Title: Rattus norvegicus C-type lectin domain family 10 member A (Clec10a) [P49301]

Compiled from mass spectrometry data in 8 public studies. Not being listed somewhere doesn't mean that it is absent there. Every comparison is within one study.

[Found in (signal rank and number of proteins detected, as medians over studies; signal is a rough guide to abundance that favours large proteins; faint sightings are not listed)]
biotube graft | rank 260 of 1600 (1 study)
cardiomyocytes | rank 2800 of 4000 (1 study)
heart | rank 3700 of 6500 (2 studies, 3000 to 4400)
right atrium | rank 3900 of 5700 (1 study)
spinal cord | rank 4700 of 7100 (1 study)

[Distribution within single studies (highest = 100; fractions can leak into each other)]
microvascular fragment spheroids 100

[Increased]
3 h after oleic acid vs before treatment, in lung tissue of rats: 1.5-fold (n=3)
6 h after oleic acid vs before treatment, in lung tissue of rats: 2-fold (n=3)
24 h after oleic acid vs before treatment, in lung tissue of rats: 1.8-fold (n=3)

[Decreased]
angiotumoroid (tumor cells plus microvascular fragments) vs microvascular fragment spheroid, in angiotumoroids of primary rat breast tumor cells co-cultured with adipose-derived microvascular fragments in low-attachment culture vs spheroids of rat adipose-derived microvascular fragments grown in low-attachment culture: quantified only in MVF spheroid (n=4)